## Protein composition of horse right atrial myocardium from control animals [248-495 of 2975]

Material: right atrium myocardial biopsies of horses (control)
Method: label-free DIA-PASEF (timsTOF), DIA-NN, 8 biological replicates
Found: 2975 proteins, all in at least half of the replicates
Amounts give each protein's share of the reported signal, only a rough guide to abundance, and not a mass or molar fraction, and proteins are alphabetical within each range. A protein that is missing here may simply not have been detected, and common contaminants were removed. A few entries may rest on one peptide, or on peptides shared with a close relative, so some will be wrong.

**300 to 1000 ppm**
A0A3Q2IAA5, Cytochrome c oxidase subunit 6C
A0A5F5PJ00, Ig-like domain-containing protein
AAMDC, Isoform of A0A9L0TDY1, Adiposis associated Mth938 domain containing
ABCB6, ATP-binding cassette sub-family B member 6
ACO1, Isoform of A0A9L0STE1, Aconitase 1
ACOT6, Isoform of F7DUG2, Acyl-CoA thioesterase 6
ACSF2, Acyl-CoA synthetase family member 2
ACTBL2, Actin beta like 2
ACY1, N-acyl-aliphatic-L-amino acid amidohydrolase
ACYP2, Acylphosphatase-2
ADHFE1, Isoform of F6U0R4, Alcohol dehydrogenase iron containing 1
ADK, Isoform of A0A9L0RCJ9, Adenosine kinase
ADSS1, Adenylosuccinate synthetase isozyme 1
AGT, Isoform of F6W4R2, Angiotensinogen
AHCY, Uncharacterized protein
AIFM1, Apoptosis inducing factor mitochondria associated 1
AK1, Isoform of F6TL52, Adenylate kinase isoenzyme 1
ALDH4A1, Aldehyde dehydrogenase 4 family member A1
ALDH9A1, Isoform of A0A9L0S1T3, Aldehyde dehydrogenase 9 family member A1
ANXA1, Annexin A1
ANXA3, Isoform of A0A9L0RNG0, Annexin A3
ANXA5, Isoform of A0A3Q2I5B6, Annexin
ARHGDIA, Rho GDP dissociation inhibitor alpha
ATAD3A, ATPase family AAA domain containing 3A
ATP5MF, ATP synthase subunit f, mitochondrial
ATP5PD, Isoform of A0A9L0TAI0, ATP synthase subunit d, mitochondrial
ATP5PO, ATP synthase peripheral stalk subunit OSCP
BICD2, BICD cargo adaptor 2
BLVRA, Isoform of A0A9L0T5K6, Biliverdin reductase A
BLVRB, Biliverdin reductase B
BPHL, Biphenyl hydrolase like
C1QBP, Complement component 1 Q subcomponent-binding protein, mitochondrial
CA1, Carbonic anhydrase 1
CALR, Calreticulin
CAST, Isoform of A0A3Q2LD09, Calpastatin
CAV1, Caveolin-1
CDH13, Isoform of A0A9L0RCK4, Cadherin 13
CFB, Complement C2
CFL2, Cofilin 2
CISD1, Isoform of A0A5F5PM81, CDGSH iron sulfur domain 1
COMT, Catechol O-methyltransferase
CSDE1, Isoform of F6QY89, Cold shock domain containing E1
CSRP2, Isoform of A0A9L0SB87, Cysteine and glycine rich protein 2
CTSB, Cathepsin B
CTSD, Isoform of A0A9L0TJA6, Cathepsin D
CTSZ, Isoform of A0A9L0SA27, cathepsin X
DCN, Decorin
DDAH1, dimethylargininase
DDX17, RNA helicase
DHRS11, Isoform of A0A9L0SVC9, Dehydrogenase/reductase 11
DLAT, Isoform of A0A9L0TBB9, Dihydrolipoamide S-acetyltransferase
ECH1, Enoyl-CoA hydratase 1
ECI1, Enoyl-CoA delta isomerase 1
EEF1G, Elongation factor 1-gamma
EIF5A, Isoform of A0A9L0TMN4, Uncharacterized protein
ELOC, Elongin C
ETFDH, Isoform of A0A3Q2HQA1, Electron transfer flavoprotein-ubiquinone oxidoreductase
EZR, Isoform of F7BPT4, Ezrin
FABP5, Isoform of F6RGN2, Fatty acid binding protein 5
FAHD2A, Fumarylacetoacetate hydrolase domain containing 2A
FAM120A, Family with sequence similarity 120A
FGB, Isoform of F6PH38, Fibrinogen beta chain
FLNA, Filamin A
FSCN1, Fascin
G6PC1, Isoform of F7CY60, Amine oxidase
GABRG1, Gamma-aminobutyric acid type A receptor subunit gamma1
GANAB, Isoform of A0A3Q2HNI5, Glucosidase II alpha subunit
GCDH, Isoform of F6S9W0, Glutaryl-CoA dehydrogenase
GLOD4, Isoform of F6Z1U4, Glyoxalase domain containing 4
GPD1, Glycerol-3-phosphate dehydrogenase
GPD1L, Isoform of A0A9L0TFA7, Glycerol-3-phosphate dehydrogenase
GPX3, Isoform of A0A9L0SW24, Glutathione peroxidase
GRHPR, Isoform of A0A3Q2GSF0, Glyoxylate and hydroxypyruvate reductase
GSTO1, Glutathione-dependent dehydroascorbate reductase
GYG1, Isoform of A0A9L0SQX5, Glycogenin 1
GYS1, Isoform of A0A9L0R5Z0, Glycogen [starch] synthase
HADHA, Isoform of F6TVY8, Hydroxyacyl-CoA dehydrogenase trifunctional multienzyme complex subunit alpha
HAGH, Isoform of A0A3Q2HK14, Hydroxyacylglutathione hydrolase
HDGF, Heparin binding growth factor
HDHD2, Isoform of F6PRF1, Haloacid dehalogenase like hydrolase domain containing 2
HINT2, Histidine triad nucleotide binding protein 2
HMGB1, High mobility group protein B1
HNRNPA2B1, Isoform of A0A3Q2L4I4, Heterogeneous nuclear ribonucleoproteins A2/B1
HNRNPA3, Isoform of A0A9L0SG96, Uncharacterized protein
HOGA1, 4-hydroxy-2-oxoglutarate aldolase 1
HPRT1, Isoform of A0A9L0TFS7, Hypoxanthine phosphoribosyltransferase 1
HSP90AB1, Heat shock protein HSP 90-beta
HSPA9, Isoform of F7C373, Heat shock protein family A (Hsp70) member 9
HSPB3, Heat shock protein family B (small) member 3
HSPG2, Isoform of F7DMY7, Heparan sulfate proteoglycan 2
HYDIN, Isoform of A0A9L0TEC1, HYDIN axonemal central pair apparatus protein
INHCA, Isoform of A0A5F5PPA5, Transferrin
ISOC1, Isochorismatase domain containing 1
ITIH2, Inter-alpha-trypsin inhibitor heavy chain 2
IVD, Isoform of A0A5F5PP93, Isovaleryl-CoA dehydrogenase, mitochondrial
KNG1, Kininogen 1
KRIT1, Isoform of A0A9L0TUT2, KRIT1 ankyrin repeat containing
LACTB2, Isoform of A0A5F5Q0X1, Lactamase beta 2
LAMA4, Isoform of F6ZDJ2, Laminin subunit alpha 4
LAMTOR3, Isoform of A0A9L0SBK5, Late endosomal/lysosomal adaptor, MAPK and MTOR activator 3
LDHD, Lactate dehydrogenase D
LOC100051065, Carboxylic ester hydrolase
LOC100051878, Cytochrome b-c1 complex subunit 6
LOC100055927, BAAT/Acyl-CoA thioester hydrolase C-terminal domain-containing protein
LOC100059239, C4a anaphylatoxin
LOC100061787, Carbonyl reductase (NADPH)
LOC100065392, S-methyl-5'-thioadenosine phosphorylase
LOC100271875, Glutathione S-transferase
LPP, LIM domain containing preferred translocation partner in lipoma
LTA4H, Isoform of A0A9L0S6L5, Leukotriene A(4) hydrolase
MCCC1, Methylcrotonyl-CoA carboxylase subunit 1
MCEE, Isoform of F7ABQ8, Methylmalonyl-CoA epimerase
ME3, Malic enzyme 3
MFAP4, Isoform of F6ZHA6, Microfibril associated protein 4
MPI, Mannose phosphate isomerase
MRPS36, Isoform of A0A9L0RGB4, Mitochondrial ribosomal protein S36
MSN, Moesin
MT-CO2, Cytochrome c oxidase subunit 2
MYH6, Isoform of F6Q903, Myosin heavy chain 6
MYH7, Myosin-7
MYL6, Isoform of A0A3Q2LC54, Myosin light chain 6
NAXE, NAD(P)H-hydrate epimerase
NDRG2, Protein NDRG2
NDUFA10, Isoform of A0A9L0SF30, NADH:ubiquinone oxidoreductase subunit A10
NDUFA11, Isoform of A0A9L0RV09, NADH dehydrogenase [ubiquinone] 1 alpha subcomplex subunit 11
NDUFA12, NADH dehydrogenase [ubiquinone] 1 alpha subcomplex subunit 12
NDUFA7, NADH dehydrogenase [ubiquinone] 1 alpha subcomplex subunit 7
NDUFA9, Isoform of A0A9L0TKG6, NADH:ubiquinone oxidoreductase subunit A9
NDUFAB1, Isoform of A0A9L0T3S8, NADH:ubiquinone oxidoreductase subunit AB1
NDUFB4, NADH dehydrogenase [ubiquinone] 1 beta subcomplex subunit 4
NDUFC1, NADH:ubiquinone oxidoreductase subunit C1
NDUFS3, Isoform of A0A5F5PRK6, NADH dehydrogenase [ubiquinone] iron-sulfur protein 3, mitochondrial
NDUFS6, NADH:ubiquinone oxidoreductase subunit S6
NDUFV1, NADH:ubiquinone oxidoreductase core subunit V1
NDUFV2, NADH:ubiquinone oxidoreductase core subunit V2
NDUFV3, Isoform of F6YSA4, NADH:ubiquinone oxidoreductase subunit V3
NEDD8, Ubiquitin-like protein NEDD8
NME4, Nucleoside diphosphate kinase
NQO1, NAD(P)H quinone dehydrogenase 1
NUP210L, Isoform of A0A9L0S239, Nucleoporin 210 like
OGN, Isoform of F6PVJ6, Osteoglycin
OPLAH, 5-oxoprolinase, ATP-hydrolysing
OXSM, 3-oxoacyl-[acyl-carrier-protein] synthase, mitochondrial
PAOX, Polyamine oxidase
PCCA, Isoform of F6ZEY5, Propionyl-CoA carboxylase subunit alpha
PCMT1, Isoform of A0A3Q2I233, Protein-L-isoaspartate O-methyltransferase
PDHX, Dihydrolipoamide acetyltransferase component of pyruvate dehydrogenase complex
PDIA3, Protein disulfide isomerase family A member 3
PDIA4, Protein disulfide-isomerase A4
PEA15, Isoform of A0A9L0RI25, Proliferation and apoptosis adaptor protein 15
PEPD, Isoform of A0A9L0RR29, Peptidase D
PFN1, Isoform of F6UJ33, Uncharacterized protein
PGD, Isoform of A0A9L0TPP8, Phosphogluconate dehydrogenase
PGM5, Isoform of F7DQ57, Phosphoglucomutase 5
PGP, Phosphoglycolate phosphatase
PPA1, Isoform of A0A9L0SM53, inorganic diphosphatase
PPP5C, Serine/threonine-protein phosphatase
PRDX4, Isoform of F6RUP0, Peroxiredoxin 4
PREP, Isoform of A0A9L0R1L6, Prolyl endopeptidase
PRKAB2, Isoform of F6UUV8, Protein kinase AMP-activated non-catalytic subunit beta 2
PSMA1, Proteasome subunit alpha type
PSMA3, Isoform of F7ANR3, Proteasome 20S subunit alpha 3
PSMD2, 26S proteasome non-ATPase regulatory subunit 2
QDPR, Isoform of A0A9L0RPX9, Quinoid dihydropteridine reductase
RAC1, Isoform of A0A9L0SS69, Rac family small GTPase 1
RBM3, Isoform of A0A9L0TE13, RNA binding motif protein 3
RELN, Isoform of F6XK52, Reelin
RPS27A, Isoform of A0A9L0QXB7, Ribosomal protein S27a
S100A1, Isoform of F6UNB9, Uncharacterized protein
SARS2, Isoform of A0A9L0T3Y1, serine--tRNA ligase
SERPINB1, Leukocyte elastase inhibitor
SERPINF2, Isoform of A0A9L0TER8, Serpin family F member 2
SH3RF2, Isoform of F6YV64, SH3 domain containing ring finger 2
SOD3, Isoform of A0A9L0SUY6, Superoxide dismutase
SPTAN1, Spectrin alpha, non-erythrocytic 1
STMN1, Stathmin 1
TAGLN, Transgelin
TGM2, Isoform of F7DA17, Transglutaminase 2
TMSB4, Thymosin beta-4
TNNC1, Isoform of F7C8Y6, Troponin C1, slow skeletal and cardiac type
TNNT2, Isoform of F6YTV3, Troponin T2, cardiac type
TPM2, Tropomyosin 2
TRPV6, Isoform of A0A5F5Q474, Transient receptor potential cation channel subfamily V member 6
TTN, Isoform of A0A5F5PKC5, Titin
TUBA1A, Isoform of A0A5F5PZX6, Tubulin alpha chain
TUBB3, Tubulin beta chain
TUFM, Elongation factor Tu
TXNDC17, Thioredoxin domain containing 17
UCHL1, Ubiquitin carboxyl-terminal hydrolase isozyme L1
ULK2, Unc-51 like autophagy activating kinase 2
VCP, Transitional endoplasmic reticulum ATPase
VDAC2, Isoform of A0A9L0STX8, Voltage dependent anion channel 2
VIM, Isoform of F7B5C4, Vimentin
WBP2, WW domain binding protein 2
WDR1, WD repeat domain 1
WDR47, Isoform of A0A9L0SYM8, WD repeat domain 47
YJEFN3, YjeF N-terminal domain containing 3

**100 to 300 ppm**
A0A9L0RWE3, Copper transport protein ATOX1
AARSD1, Alanyl-tRNA synthetase domain containing 1
ACTR2, Actin related protein 2
BCAT2, Isoform of A0A9L0R403, Branched chain amino acid transaminase 2
BDH1, Isoform of A0A9L0RNB2, 3-hydroxybutyrate dehydrogenase 1
CCS, Isoform of F6UQH5, Copper chaperone for superoxide dismutase
CLYBL, Isoform of A0A3Q2GSE4, Citramalyl-CoA lyase
CUTA, Isoform of A0A9L0RZQ3, CutA divalent cation tolerance homolog
DERA, deoxyribose-phosphate aldolase
DKK3, Isoform of F6WE78, Dickkopf WNT signaling pathway inhibitor 3
ENO2, Isoform of A0A9L0RBK2, phosphopyruvate hydratase
FAH, Isoform of A0A9L0TDU3, Fumarylacetoacetate hydrolase
FARSA, Phenylalanyl-tRNA synthetase subunit alpha
GATD1, Isoform of A0A9L0TE85, Glutamine amidotransferase class 1 domain containing 1
GCSH, Glycine cleavage system protein H
GNB1, G protein subunit beta 1
GNPDA2, Glucosamine-6-phosphate isomerase
HDHD5, Haloacid dehalogenase like hydrolase domain containing 5
ISOC2, Isochorismatase domain containing 2
ITGA2, Integrin subunit alpha 2
KYAT1, Kynurenine aminotransferase 1
LOC100146447, Glyoxylate reductase/hydroxypyruvate reductase
LYRM7, Isoform of A0A9L0SLW6, LYR motif containing 7
MACROD1, Isoform of A0A9L0RA21, Mono-ADP ribosylhydrolase 1
MAPT, Microtubule-associated protein
NCKAP5, Isoform of A0A3Q2H0G9, NCK associated protein 5
NDUFB10, NADH dehydrogenase [ubiquinone] 1 beta subcomplex subunit 10
NDUFB7, NADH dehydrogenase [ubiquinone] 1 beta subcomplex subunit 7
NDUFC2, Isoform of A0A3Q2L2I0, NADH:ubiquinone oxidoreductase subunit C2
NDUFS7, NADH dehydrogenase [ubiquinone] iron-sulfur protein 7, mitochondrial
NES, Nestin
PCBD1, Isoform of A0A9L0SNJ1, Pterin-4 alpha-carbinolamine dehydratase 1
PCCB, Propionyl-CoA carboxylase subunit beta
PDLIM5, Isoform of A0A5F5PHG7, PDZ and LIM domain 5
PFAS, Isoform of F7DW21, Phosphoribosylformylglycinamidine synthase
PHB2, Isoform of F6XXH8, Prohibitin 2
PPP1CA, Serine/threonine-protein phosphatase
PRKAR1A, Protein kinase cAMP-dependent type I regulatory subunit alpha
SEPTIN7, Septin 7
SH3BGRL, SH3 domain-binding glutamic acid-rich-like protein
SPRYD4, SPRY domain containing 4
ST13, ST13 Hsp70 interacting protein
STIP1, Stress induced phosphoprotein 1
TAGLN2, Transgelin
TKT, Isoform of A0A9L0SW60, Transketolase
TPT1, Isoform of F7DK89, Tumor protein, translationally-controlled 1
TSTD3, Sulfurtransferase
TUBA8, Isoform of A0A9L0TPD4, Tubulin alpha 8
TXN2, Thioredoxin 2
TXNRD2, Isoform of A0A3Q2LQS7, thioredoxin-disulfide reductase
UROD, Isoform of F6ZR32, Uroporphyrinogen decarboxylase